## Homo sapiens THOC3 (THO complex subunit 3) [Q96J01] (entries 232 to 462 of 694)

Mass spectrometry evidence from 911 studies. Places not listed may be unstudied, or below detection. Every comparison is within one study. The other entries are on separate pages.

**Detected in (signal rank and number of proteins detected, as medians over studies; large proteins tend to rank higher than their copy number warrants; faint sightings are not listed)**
pericytes (Homo sapiens with Human immunodeficiency virus 1 with Severe acute respiratory syndrome coronavirus 2) [rank 2200 of 6500 (1 study)]
SNU-387 cells [rank 2100 of 6300 (2 studies, 1900 to 2300)]
tumor pericytes [rank 2000 of 5600 (1 study)]
MDA-MB-231 cells [rank 1900 of 5000 (28 studies, middle half 1600 to 2300)]
WPMY-1 cells [rank 1500 of 3100 (1 study)]
Huh7 cells (Homo sapiens with Dengue virus) [rank 1200 of 1800 (1 study)]
U937 cells [rank 2000 of 5400 (6 studies, 1700 to 2600)]
P12-ICHIKAWA cells [rank 1600 of 3300 (1 study)]
AML blasts [rank 1900 of 5000 (1 study)]
SW1990 cells [rank 2300 of 7000 (1 study)]
EBC-1 cells [rank 2300 of 7100 (1 study)]
PC-3 and PC-3M cells [rank 1400 of 2600 (1 study)]
metastatic pancreatic ductal adenocarcinoma tumor [rank 2300 of 7000 (1 study)]
SK-N-BE(2) cells [rank 2200 of 6600 (2 studies, 2100 to 2400)]
AMO-1 cells [rank 1700 of 3900 (2 studies, 1000 to 2400)]
germinal vesicle oocytes [rank 2100 of 6000 (1 study)]
HFFF-TERT fibroblasts (Homo sapiens with Human betaherpesvirus 5) [rank 2300 of 7000 (2 studies, 2000 to 2600)]
HGEK-16 gingival keratinocytes (Homo sapiens with Aggregatibacter aphrophilus with Aggregatibacter actinomycetemcomitans) [rank 1600 of 3300 (1 study)]
diffuse intrinsic pontine glioma cells [rank 1400 of 2600 (1 study)]
Ramos cells [rank 2100 of 5500 (4 studies, 1200 to 2900)]
THP-1 macrophages (Homo sapiens with Vaccinia virus) [rank 2300 of 7200 (1 study)]
peripheral blood leukemia cells [rank 2100 of 5600 (3 studies, 2000 to 2700)]
glioblastoma cells [rank 2200 of 6400 (5 studies, 990 to 2600)]
DAOY cells [rank 2100 of 5900 (2 studies, 2000 to 2300)]
cholangiocytes [rank 2400 of 7500 (1 study)]
iPSC-derived retinal pigment epithelium [rank 2400 of 7600 (1 study)]
K029A cells [rank 2300 of 6600 (1 study)]
T47D cells [rank 2000 of 5200 (6 studies, 1200 to 2900)]
IMR-90 cells [rank 2400 of 7500 (1 study)]
HPAC cells [rank 2200 of 6100 (1 study)]
ovarian clear cell carcinoma cells [rank 2200 of 6100 (1 study)]
lymphoblastoid cells [rank 1700 of 3600 (2 studies, 1300 to 2000)]
A375 cells [rank 2200 of 6000 (12 studies, middle half 1800 to 2700)]
HCT116 cells [rank 2100 of 5600 (30 studies, middle half 1900 to 2500)]
bronchial epithelial cells [rank 2100 of 5500 (1 study)]
myotubes [rank 2000 of 4800 (1 study)]
RH36 cells [rank 1800 of 4300 (1 study)]
gingival fibroblasts (Homo sapiens with Human alphaherpesvirus 1) [rank 2000 of 5200 (1 study)]
KM12C cells [rank 2300 of 6800 (1 study)]
HGEK-16 gingival keratinocytes (Homo sapiens with Aggregatibacter aphrophilus) [rank 1600 of 3300 (1 study)]
SK-MEL-28 cells [rank 2900 of 11000 (1 study)]
SQ20B cells [rank 1600 of 3200 (1 study)]
iPS cells [rank 1900 of 4300 (3 studies, 1800 to 2400)]
H9 embryonic stem cells [rank 1900 of 4600 (1 study)]
2-cell embryo [rank 2200 of 6100 (1 study)]
induced neurons [rank 2500 of 7600 (3 studies, 2300 to 3000)]
pericytes (Homo sapiens with Severe acute respiratory syndrome coronavirus 2) [rank 2300 of 6500 (1 study)]
memory T cells [rank 2100 of 5500 (1 study)]
UM-UC-3 cells [rank 1900 of 4100 (2 studies, 1800 to 1900)]
NB1 cells [rank 2600 of 8300 (2 studies, 2400 to 2900)]
pancreatic stellate cells [rank 1900 of 4200 (1 study)]
MOLT-4 cells [rank 2200 of 5600 (2 studies, 2000 to 2300)]
CaOV3 cells [rank 2100 of 5000 (1 study)]
MM6 cells [rank 2200 of 5900 (1 study)]
OCI-AML3 cells [rank 1900 of 4300 (3 studies, 1600 to 2000)]
CD34+ bone marrow cells [rank 1900 of 4100 (1 study)]
A549 cells (Homo sapiens with Influenza A virus) [rank 2400 of 7100 (4 studies, 2000 to 2800)]
choroid plexus organoids [rank 2300 of 6300 (1 study)]
A549 cells (Homo sapiens with Simian adenovirus Y25 with Severe acute respiratory syndrome coronavirus 2) [rank 2300 of 6400 (1 study)]
pancreatic neuroendocrine neoplasm [rank 2400 of 7000 (1 study)]
C1R cells [rank 1400 of 2200 (1 study)]
urothelial tumor cells [rank 1800 of 3700 (1 study)]
trophoblast stem cells [rank 2100 of 5200 (2 studies, 1900 to 2400)]
fibroblasts (Homo sapiens with human cytomegalovirus) [rank 2400 of 6600 (1 study)]
MOLT-16 cells [rank 1700 of 3400 (1 study)]
U251 cells [rank 2400 of 6600 (2 studies, 1700 to 3100)]
pelvis bone marrow [rank 2200 of 5500 (1 study)]
SK-BR-3 cells [rank 2200 of 5700 (2 studies, 2200 to 2300)]
fibroblasts [rank 2400 of 6800 (5 studies, 1700 to 3000)]
TEX cells [rank 2400 of 6800 (1 study)]
brain [rank 2400 of 6300 (1 study)]
SW48 cells [rank 1700 of 3400 (1 study)]
Huh7 xenograft tumor (Homo sapiens with Mus musculus) [rank 2000 of 4400 (1 study)]
KYSE-270 cells [rank 2700 of 8300 (1 study)]
hippocampus [rank 1900 of 4100 (1 study)]
mesenchymal stem cells [rank 2500 of 6900 (2 studies, 1700 to 3300)]
vertebra [rank 2300 of 5700 (1 study)]
MCF7 and T47D cells [rank 2600 of 7400 (1 study)]
AGS cells [rank 2200 of 5300 (3 studies, 1900 to 2600)]
ovarian carcinoma [rank 2000 of 4400 (1 study)]
cortical plate [rank 1500 of 2600 (1 study)]
epidermis of skin equivalent [rank 1800 of 3700 (1 study)]
adipose-derived stem cells [rank 1700 of 3100 (1 study)]
786-O cells [rank 1400 of 2200 (1 study)]
cervical squamous cell carcinoma cells [rank 2400 of 6300 (1 study)]
lung [rank 2900 of 8800 (3 studies, 2800 to 3700)]
midbrain organoids [rank 2400 of 6300 (1 study)]
vertebra bone marrow [rank 2200 of 5400 (1 study)]
Calu-3 cells [rank 2600 of 7400 (2 studies, 1900 to 3300)]
ECRF24 cells [rank 1800 of 3300 (1 study)]
Mono-Mac-6 cells [rank 2400 of 6000 (1 study)]
RD cells (Homo sapiens with Enterovirus A71) [rank 1600 of 2600 (1 study)]
HGEK-16 gingival keratinocytes (Homo sapiens with Aggregatibacter actinomycetemcomitans) [rank 1800 of 3300 (1 study)]
JSQ-3 cells [rank 1800 of 3300 (1 study)]
peripheral blood AML blasts [rank 2300 of 5500 (1 study)]
endothelial colony forming cells [rank 2800 of 8300 (1 study)]
iPSC-derived neural cells [rank 2800 of 8300 (1 study)]
CD4+ CAR-T cells [rank 2200 of 5100 (1 study)]
SeAx cells [rank 1800 of 3500 (1 study)]
skin fibroblasts [rank 2300 of 5700 (3 studies, 1800 to 2400)]
Hep3B2.1-7 cells [rank 2500 of 6600 (1 study)]
tumor [rank 2500 of 6200 (1 study)]
A549-ACE2 cells (Homo sapiens with Severe acute respiratory syndrome coronavirus 2) [rank 2400 of 5700 (3 studies, 1000 to 3200)]
BT-549 cells [rank 2400 of 5900 (4 studies, 1600 to 2600)]
U2OS cells [rank 2400 of 5900 (16 studies, middle half 1900 to 2800)]
IMR-32 cells [rank 1800 of 3200 (1 study)]
chronic lymphocytic leukemia cells [rank 2000 of 4000 (2 studies, 1900 to 2100)]
PeTa cells [rank 1900 of 3700 (1 study)]
HMEC-1 cells [rank 1800 of 3300 (1 study)]
T cells [rank 2000 of 3900 (6 studies, 900 to 2400)]
A549-ACE2 cells (Homo sapiens with Severe acute respiratory syndrome-related coronavirus) [rank 2400 of 5700 (1 study)]
cerebral organoids [rank 2500 of 6500 (6 studies, 1700 to 3500)]
Caco-2 cells (Homo sapiens with Severe acute respiratory syndrome coronavirus 2) [rank 2200 of 5100 (4 studies, 1800 to 2800)]
HD-MB03 cells [rank 2100 of 4300 (2 studies, 1800 to 2300)]
iPSC-derived microglia [rank 2600 of 6700 (2 studies)]
OCI-AML2 cells [rank 2300 of 5200 (2 studies, 1900 to 2700)]
pluripotent stem cells [rank 2400 of 5600 (1 study)]
epithelial cells [rank 1700 of 2900 (1 study)]
thymus [rank 1800 of 3100 (1 study)]
A549-ACE2 cells [rank 2400 of 5700 (3 studies, 930 to 3100)]
skin [rank 2200 of 4700 (1 study)]
JHOC-5 cells [rank 2700 of 6900 (2 studies, 2300 to 3000)]
iPSC-derived cardiomyocyte differentiation culture [rank 2100 of 4400 (1 study)]
NB4 cells [rank 2500 of 6000 (1 study)]
LN-18 cells [rank 1500 of 2300 (1 study)]
bronchial epithelial cells (Homo sapiens with Severe acute respiratory syndrome-related coronavirus) [rank 2400 of 5400 (1 study)]
SCC13 cells [rank 2100 of 4400 (1 study)]
DLD-1 cells [rank 2100 of 4200 (8 studies, middle half 1800 to 2400)]
jejunal enteroids [rank 2700 of 6700 (1 study)]
N/TERT-1 keratinocytes [rank 2700 of 6900 (1 study)]
HPB-ALL cells [rank 1900 of 3200 (1 study)]
A2780 cells [rank 2800 of 7300 (3 studies, 1800 to 3300)]
SK-N-BE(2) cells (Homo sapiens with Human alphaherpesvirus 3) [rank 2500 of 5600 (1 study)]
THP-1 macrophages [rank 2300 of 4900 (7 studies, 1400 to 2900)]
brain organoids (Homo sapiens with Oropouche virus) [rank 2400 of 5200 (1 study)]
bronchial epithelial cells (Homo sapiens with Severe acute respiratory syndrome coronavirus 2) [rank 2400 of 5400 (1 study)]
Capan-2 cells [rank 2300 of 4900 (1 study)]
ovarian tumor [rank 2800 of 7300 (3 studies, 2700 to 3600)]
HSB-2 cells [rank 1900 of 3300 (1 study)]
A549-hACE2 cells (Homo sapiens with Severe acute respiratory syndrome coronavirus 2) [rank 2700 of 6700 (1 study)]
BxPC-3 cells [rank 1900 of 3300 (3 studies, 1500 to 1900)]
A-498 cells [rank 2900 of 7400 (1 study)]
osteoblasts [rank 2800 of 7100 (1 study)]
colorectal cancer organoids [rank 2600 of 6300 (2 studies, 2300 to 2900)]
SK-N-SH cells (Homo sapiens with Severe acute respiratory syndrome coronavirus 2) [rank 2300 of 4600 (1 study)]
A1847 cells [rank 2200 of 4400 (1 study)]
lentoid bodies [rank 3100 of 8700 (1 study)]
skull [rank 2400 of 5100 (1 study)]
GSC456 glioblastoma stem cells [rank 2800 of 7000 (1 study)]
HPDE cells [rank 1700 of 2500 (1 study)]
KMS-34 cells [rank 2300 of 4700 (1 study)]
DKFZ-BT40 cells [rank 2500 of 5600 (1 study)]
SK-N-SH cells [rank 1900 of 3300 (1 study)]
ALL-SIL cells [rank 1900 of 3300 (1 study)]
HEK293A cells [rank 2200 of 4400 (1 study)]
VM-Cub-1 cells [rank 1700 of 2400 (1 study)]
A549-hACE2 cells [rank 2800 of 6700 (1 study)]
HFF-1 cells [rank 2900 of 7200 (2 studies, 2200 to 3600)]
prostate cancer organoids [rank 2900 of 7100 (1 study)]
SNU-423 cells [rank 2800 of 6600 (1 study)]
KBM-7 cells [rank 3000 of 7500 (1 study)]
pelvis [rank 2600 of 5400 (1 study)]
COR-L24 cells [rank 3200 of 8500 (1 study)]
CuFi-5 cells [rank 2100 of 3700 (1 study)]
iPSC-derived midbrain progenitor cells [rank 2800 of 6700 (1 study)]
HFFF-TERT fibroblasts [rank 2900 of 6900 (2 studies, 2400 to 3300)]
renal proximal tubular epithelial cells [rank 3000 of 7500 (1 study)]
SK-MEL-2 cells [rank 2800 of 6600 (1 study)]
OE33 cells [rank 2600 of 5500 (1 study)]
esophagus [rank 2700 of 5900 (2 studies, 2600 to 2700)]
SK-N-SH cells (Homo sapiens with West Nile virus) [rank 2000 of 3200 (1 study)]
HFFF-TERT fibroblasts (Homo sapiens with Vaccinia virus) [rank 2900 of 6900 (2 studies, 2500 to 3400)]
intestinal organoid monolayers (Homo sapiens with microbial community) [rank 2800 of 6300 (1 study)]
testis [rank 2700 of 5700 (1 study)]
SK-N-SH cells (Homo sapiens with Japanese encephalitis virus) [rank 2000 of 3200 (1 study)]
DU145 cells [rank 2800 of 6200 (2 studies, 2700 to 2800)]
placenta barrier model [rank 2900 of 7000 (1 study)]
LOUCY cells [rank 2100 of 3600 (1 study)]
renal proximal tubular epithelial cells (Homo sapiens with BK polyomavirus) [rank 3100 of 7500 (1 study)]
patient-derived glioblastoma cells [rank 2300 of 4100 (1 study)]
HFFF2 cells (Homo sapiens with Human betaherpesvirus 5) [rank 2900 of 6800 (1 study)]
keratinocytes [rank 2300 of 4100 (6 studies, 920 to 2800)]
1BR3-hTERT cells [rank 3000 of 7400 (1 study)]
C-28/I2 cells [rank 2200 of 3800 (1 study)]
SW480 and SW620 cells [rank 2200 of 3700 (1 study)]
stem cell-derived cerebral organoids [rank 2700 of 5600 (1 study)]
fibroblasts (Homo sapiens with Murine respirovirus) [rank 3100 of 7300 (1 study)]
CCRF-CEM cells [rank 2200 of 3600 (1 study)]
frontal lobe [rank 2000 of 3000 (1 study)]
induced hepatocytes [rank 2800 of 5900 (1 study)]
HT-1080 cells [rank 2600 of 5000 (5 studies, 1800 to 2900)]
ES-2 cells [rank 2500 of 4800 (1 study)]
low-grade serous ovarian cancer cells [rank 2100 of 3400 (1 study)]
low-density neutrophils [rank 2100 of 3200 (1 study)]
enteroids [rank 2900 of 6300 (1 study)]
RPE1 cells [rank 2600 of 5100 (2 studies, 2500 to 2700)]
SCC61 cells [rank 2100 of 3300 (1 study)]
astrocytes (Homo sapiens with Human immunodeficiency virus 1 with Severe acute respiratory syndrome coronavirus 2) [rank 2700 of 5600 (1 study)]
hippocampal graft (Homo sapiens with Mus musculus) [rank 3200 of 7600 (1 study)]
OVSAHO cells [rank 2600 of 5000 (1 study)]
patient-derived tumoroids [rank 3000 of 6600 (1 study)]
HSMM-C3 cells [rank 2400 of 4100 (1 study)]
activated CD4+ T cells [rank 2200 of 3400 (1 study)]
Caki-1 cells [rank 2100 of 3400 (1 study)]
pancreatic duct-like organoids [rank 2700 of 5200 (2 studies, 2500 to 2900)]
dermal microvascular endothelial cells [rank 3000 of 6700 (2 studies, 2400 to 3700)]
iPSC-derived astrocytes [rank 3100 of 6800 (4 studies, 2200 to 3700)]
B cells [rank 2600 of 4900 (2 studies, 1700 to 3400)]
Ewing sarcoma xenograft tumors (Homo sapiens with Mus musculus) [rank 2800 of 5600 (1 study)]
TT cells [rank 3400 of 8100 (1 study)]
NIH:OVCAR-3 cells [rank 2600 of 4900 (1 study)]
monocyte-derived macrophages [rank 2900 of 5800 (4 studies, 2300 to 3500)]
HSC-6 cells [rank 2100 of 3200 (1 study)]
induced regulatory T cells [rank 2200 of 3500 (1 study)]
prefrontal cortex [rank 3500 of 8500 (1 study)]
microglia [rank 3200 of 7200 (1 study)]
CD4+CCR6+ T cells [rank 2700 of 5000 (1 study)]
dermal lymphatic endothelial cells [rank 2600 of 4600 (1 study)]
peripheral blood mononuclear cells [rank 3000 of 6100 (4 studies, 2600 to 3600)]
urothelial tumoroids [rank 2400 of 3800 (1 study)]
HUVEC-CS cells [rank 3000 of 5900 (1 study)]
PEER cells [rank 2200 of 3400 (1 study)]
BJ-5ta cells [rank 3100 of 6400 (1 study)]
breast tumor [rank 2700 of 4700 (4 studies, 2000 to 3300)]
NCI-H1650 cells [rank 2200 of 3300 (1 study)]
liver sinusoidal endothelial cells [rank 3200 of 6800 (1 study)]
umbilical vein endothelial cells [rank 3000 of 5900 (3 studies, 2300 to 3200)]
ARPE-19 cells [rank 3200 of 6600 (2 studies, 3100 to 3200)]
astrocytes (Homo sapiens with Severe acute respiratory syndrome coronavirus 2) [rank 2900 of 5600 (1 study)]
iPSC-derived cardiomyocytes [rank 3100 of 6200 (5 studies, 1500 to 4300)]
WaGa cells (Homo sapiens with Merkel cell polyomavirus) [rank 2500 of 4200 (1 study)]